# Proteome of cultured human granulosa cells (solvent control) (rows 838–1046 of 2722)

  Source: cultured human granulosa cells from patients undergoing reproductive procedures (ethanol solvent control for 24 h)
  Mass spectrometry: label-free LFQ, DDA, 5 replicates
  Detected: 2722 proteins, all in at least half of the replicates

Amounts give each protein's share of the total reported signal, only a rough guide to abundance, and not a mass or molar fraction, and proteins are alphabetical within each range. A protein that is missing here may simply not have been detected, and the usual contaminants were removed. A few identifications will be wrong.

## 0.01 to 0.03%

| gene | protein |
| --- | --- |
| ABCD3 | ATP-binding cassette sub-family D member 3 |
| ABCE1 | ATP-binding cassette sub-family E member 1 |
| ABHD10 | Palmitoyl-protein thioesterase ABHD10, mitochondrial |
| ABHD11 | sn-1-specific diacylglycerol lipase ABHD11 |
| ACAD9 | Complex I assembly factor ACAD9, mitochondrial |
| ACOT1 | Acyl-coenzyme A thioesterase 1 |
| ACSF2 | Medium-chain acyl-CoA ligase ACSF2, mitochondrial |
| AFG3L2 | Mitochondrial inner membrane m-AAA protease component AFG3L2 |
| AGPS | Alkyldihydroxyacetonephosphate synthase, peroxisomal |
| ALAD | Delta-aminolevulinic acid dehydratase |
| ALDH1B1 | Aldehyde dehydrogenase X, mitochondrial |
| ALDH6A1 | Methylmalonate-semialdehyde/malonate-semialdehyde dehydrogenase [acylating], mitochondrial |
| ANXA7 | Annexin A7 |
| AP1B1 | AP-1 complex subunit beta-1 |
| AP2M1 | AP-2 complex subunit mu |
| AP3B1 | AP-3 complex subunit beta-1 |
| APEH | Acylamino-acid-releasing enzyme |
| ARHGAP1 | Rho GTPase-activating protein 1 |
| ARL6IP5 | PRA1 family protein 3 |
| ARPC5 | Actin-related protein 2/3 complex subunit 5 |
| C2CD2 | C2 domain-containing protein 2 |
| CACYBP | Calcyclin-binding protein |
| CAPN1 | Calpain-1 catalytic subunit |
| CAPZA2 | F-actin-capping protein subunit alpha-2 |
| CAST | Calpastatin |
| CCAR2 | Cell cycle and apoptosis regulator protein 2 |
| CDV3 | Protein CDV3 homolog |
| CHMP4B | Charged multivesicular body protein 4b |
| CISD1 | CDGSH iron-sulfur domain-containing protein 1 |
| CLINT1 | Clathrin interactor 1 |
| CLIP1 | CAP-Gly domain-containing linker protein 1 |
| CMPK1 | UMP-CMP kinase |
| CNBP | CCHC-type zinc finger nucleic acid binding protein |
| CNP | 2',3'-cyclic-nucleotide 3'-phosphodiesterase |
| COPZ1 | Coatomer subunit zeta-1 |
| COX6B1 | Cytochrome c oxidase subunit 6B1 |
| CPNE3 | Copine-3 |
| CPOX | Oxygen-dependent coproporphyrinogen-III oxidase, mitochondrial |
| CPT1A | Carnitine O-palmitoyltransferase 1, liver isoform |
| CRNN | Cornulin |
| CRTAP | Cartilage-associated protein |
| CRYZ | Quinone oxidoreductase |
| CSNK2A1/CSNK2A3 | Casein kinase II subunit alpha |
| CTSC | Dipeptidyl peptidase 1 |
| CYC1 | Cytochrome c1, heme protein, mitochondrial |
| DDT/DDTL | D-dopachrome decarboxylase |
| DIABLO | Diablo IAP-binding mitochondrial protein |
| DNAJC3 | DnaJ homolog subfamily C member 3 |
| DNM1L | Dynamin-1-like protein |
| DNM2 | Dynamin-2 |
| DPP7 | Dipeptidyl peptidase 2 |
| DPYSL2 | Dihydropyrimidinase-related protein 2 |
| DYNC1I2 | Cytoplasmic dynein 1 intermediate chain 2 |
| ECE1 | Endothelin-converting enzyme 1 |
| EIF2S2 | Eukaryotic translation initiation factor 2 subunit 2 |
| EIF3D | Eukaryotic translation initiation factor 3 subunit D |
| EIF3E | Eukaryotic translation initiation factor 3 subunit E |
| EIF3G | Eukaryotic translation initiation factor 3 subunit G |
| EIF3J | Eukaryotic translation initiation factor 3 subunit J |
| EIF4A2 | Eukaryotic initiation factor 4A-II |
| EIF4B | Eukaryotic translation initiation factor 4B |
| EIF4E | Eukaryotic translation initiation factor 4E |
| EIF6 | Eukaryotic translation initiation factor 6 |
| ELOC | Elongin-C |
| EMD | Emerin |
| EML4 | Echinoderm microtubule-associated protein-like 4 |
| EPDR1 | Mammalian ependymin-related protein 1 |
| ESYT2 | Extended synaptotagmin-2 |
| ETFDH | Electron transfer flavoprotein-ubiquinone oxidoreductase, mitochondrial |
| FAF2 | FAS-associated factor 2 |
| FAU | Ubiquitin-like FUBI-ribosomal protein eS30 fusion protein |
| FBL | rRNA 2'-O-methyltransferase fibrillarin |
| FKBP2 | Peptidyl-prolyl cis-trans isomerase FKBP2 |
| FN1 | Fibronectin |
| FUBP3 | Far upstream element-binding protein 3 |
| FUS | RNA-binding protein FUS |
| FXR1 | RNA-binding protein FXR1 |
| GCLC | Glutamate--cysteine ligase catalytic subunit |
| GLRX | Glutaredoxin-1 |
| GLRX3 | Glutaredoxin-3 |
| GSTK1 | Glutathione S-transferase kappa 1 |
| H1-0 | Histone H1.0 |
| H2AX/H2AC1 | Histone H2AX |
| HARS1 | Histidine--tRNA ligase, cytoplasmic |
| HMGCL | Hydroxymethylglutaryl-CoA lyase, mitochondrial |
| HNRNPH2 | Heterogeneous nuclear ribonucleoprotein H2 |
| HNRNPH3 | Heterogeneous nuclear ribonucleoprotein H3 |
| IDH2 | Isocitrate dehydrogenase [NADP], mitochondrial |
| IDH3B | Isocitrate dehydrogenase [NAD] subunit beta, mitochondrial |
| IDI1 | Isopentenyl-diphosphate Delta-isomerase 1 |
| LDLR | Low-density lipoprotein receptor |
| LIMA1 | LIM domain and actin-binding protein 1 |
| LPP | Lipoma-preferred partner |
| LRRC47 | Leucine-rich repeat-containing protein 47 |
| LRRFIP1 | Leucine-rich repeat flightless-interacting protein 1 |
| MAP2K2 | Dual specificity mitogen-activated protein kinase kinase 2 |
| MAT2A | S-adenosylmethionine synthase isoform type-2 |
| MBOAT7 | Membrane-bound acylglycerophosphatidylinositol O-acyltransferase MBOAT7 |
| MESD | LRP chaperone MESD |
| MRPL12 | Large ribosomal subunit protein bL12m |
| MT2A | Metallothionein-2 |
| NANS | N-acetylneuraminate-9-phosphate synthase |
| NDUFA5 | NADH dehydrogenase [ubiquinone] 1 alpha subcomplex subunit 5 |
| NDUFB10 | NADH dehydrogenase [ubiquinone] 1 beta subcomplex subunit 10 |
| NDUFV1 | NADH dehydrogenase [ubiquinone] flavoprotein 1, mitochondrial |
| NIBAN2 | Protein Niban 2 |
| NIPSNAP1 | Protein NipSnap homolog 1 |
| NOP56 | Nucleolar protein 56 |
| NOP58 | Nucleolar protein 58 |
| NUP93 | Nuclear pore complex protein Nup93 |
| NUTF2 | Nuclear transport factor 2 |
| OPA1 | Dynamin-like GTPase OPA1, mitochondrial |
| OTUB1 | Ubiquitin thioesterase OTUB1 |
| PABPC4 | Polyadenylate-binding protein 4 |
| PC | Pyruvate carboxylase, mitochondrial |
| PCMT1 | Protein-L-isoaspartate(D-aspartate) O-methyltransferase |
| PCYOX1 | Prenylcysteine oxidase 1 |
| PDIA5 | Protein disulfide-isomerase A5 |
| PDXDC1 | Pyridoxal-dependent decarboxylase domain-containing protein 1 |
| PDXK | Pyridoxal kinase |
| PGRMC2 | Membrane-associated progesterone receptor component 2 |
| PHPT1 | 14 kDa phosphohistidine phosphatase |
| PLBD2 | Putative phospholipase B-like 2 |
| PLD3 | 5'-3' exonuclease PLD3 |
| PLOD3 | Multifunctional procollagen lysine hydroxylase and glycosyltransferase LH3 |
| PPP2R2A | Serine/threonine-protein phosphatase 2A 55 kDa regulatory subunit B alpha isoform |
| PRKAR1A | cAMP-dependent protein kinase type I-alpha regulatory subunit |
| PRPF8 | Pre-mRNA-processing-splicing factor 8 |
| PRPS1 | Ribose-phosphate pyrophosphokinase 1 |
| PSMA2 | Proteasome subunit alpha type-2 |
| PSMB3 | Proteasome subunit beta type-3 |
| PSMB4 | Proteasome subunit beta type-4 |
| PSMB6 | Proteasome subunit beta type-6 |
| PSMB7 | Proteasome subunit beta type-7 |
| PSMD12 | 26S proteasome non-ATPase regulatory subunit 12 |
| PTGFRN | Prostaglandin F2 receptor negative regulator |
| PXN | Paxillin |
| RAB31 | Ras-related protein Rab-31 |
| RAB5C | Ras-related protein Rab-5C |
| RANBP2 | E3 SUMO-protein ligase RanBP2 |
| RANGAP1 | Ran GTPase-activating protein 1 |
| RAP1GDS1 | Rap1 GTPase-GDP dissociation stimulator 1 |
| RBM4 | RNA-binding protein 4 |
| RCN2 | Reticulocalbin-2 |
| RHOG | Rho-related GTP-binding protein RhoG |
| RMDN2 | Regulator of microtubule dynamics protein 2 |
| RNPEP | Aminopeptidase B |
| RPL29 | Large ribosomal subunit protein eL29 |
| RPL34 | Large ribosomal subunit protein eL34 |
| RPL36AL/RPL36A | Ribosomal protein eL42-like |
| RPS23 | Small ribosomal subunit protein uS12 |
| RPS29 | Small ribosomal subunit protein uS14 |
| RTRAF | RNA transcription, translation and transport factor protein |
| S100A10 | Protein S100-A10 |
| SAR1A | Small COPII coat GTPase SAR1A |
| SCCPDH | Saccharopine dehydrogenase-like oxidoreductase |
| SCFD1 | Sec1 family domain-containing protein 1 |
| SEC24C | Protein transport protein Sec24C |
| SEC63 | Translocation protein SEC63 homolog |
| SEPTIN11 | Septin-11 |
| SF1 | Splicing factor 1 |
| SF3A3 | Splicing factor 3A subunit 3 |
| SKP1 | S-phase kinase-associated protein 1 |
| SLC16A3 | Monocarboxylate transporter 4 |
| SMS | Spermine synthase |
| SNRNP70 | U1 small nuclear ribonucleoprotein 70 kDa |
| SNRPD1 | Small nuclear ribonucleoprotein Sm D1 |
| SNRPN/SNRPB | Small nuclear ribonucleoprotein-associated protein N |
| SNX2 | Sorting nexin-2 |
| SPCS2 | Signal peptidase complex subunit 2 |
| SRP14 | Signal recognition particle 14 kDa protein |
| SRP68 | Signal recognition particle subunit SRP68 |
| SRPRB | Signal recognition particle receptor subunit beta |
| SRRT | Serrate RNA effector molecule homolog |
| SRSF10 | Serine/arginine-rich splicing factor 10 |
| SRSF6 | Serine/arginine-rich splicing factor 6 |
| STAT1 | Signal transducer and activator of transcription 1-alpha/beta |
| STAU1 | Double-stranded RNA-binding protein Staufen homolog 1 |
| STT3A | Dolichyl-diphosphooligosaccharide--protein glycosyltransferase subunit STT3A |
| STT3B | Dolichyl-diphosphooligosaccharide--protein glycosyltransferase subunit STT3B |
| SUCLG2 | Succinate--CoA ligase [GDP-forming] subunit beta, mitochondrial |
| SUMF2 | Inactive C-alpha-formylglycine-generating enzyme 2 |
| SUMO2/SUMO4 | Small ubiquitin-related modifier 2 |
| TAF15 | TATA-binding protein-associated factor 2N |
| TAGLN | Transgelin |
| TAP2 | Antigen peptide transporter 2 |
| TARDBP | TAR DNA-binding protein 43 |
| TBL2 | Transducin beta-like protein 2 |
| TIMM44 | Mitochondrial import inner membrane translocase subunit TIM44 |
| TIMM9 | Mitochondrial import inner membrane translocase subunit Tim9 |
| TIMP1 | Metalloproteinase inhibitor 1 |
| TM9SF3 | Transmembrane 9 superfamily member 3 |
| TM9SF4 | Transmembrane 9 superfamily member 4 |
| TMEM43 | Transmembrane protein 43 |
| TMPO | Lamina-associated polypeptide 2, isoforms beta/gamma |
| TOP1 | DNA topoisomerase 1 |
| TP53BP1 | TP53-binding protein 1 |
| TPD52L2 | Tumor protein D54 |
| TRIM25 | E3 ubiquitin/ISG15 ligase TRIM25 |
| TSFM | Elongation factor Ts, mitochondrial |
| TWF1 | Twinfilin-1 |
| U2AF2 | Splicing factor U2AF 65 kDa subunit |
| UBA2 | SUMO-activating enzyme subunit 2 |
| UBA6 | Ubiquitin-like modifier-activating enzyme 6 |
| UQCRH | Cytochrome b-c1 complex subunit 6, mitochondrial |
| VPS29 | Vacuolar protein sorting-associated protein 29 |
| XPNPEP1 | Xaa-Pro aminopeptidase 1 |
| XPO1 | Exportin-1 |
| ZYX | Zyxin |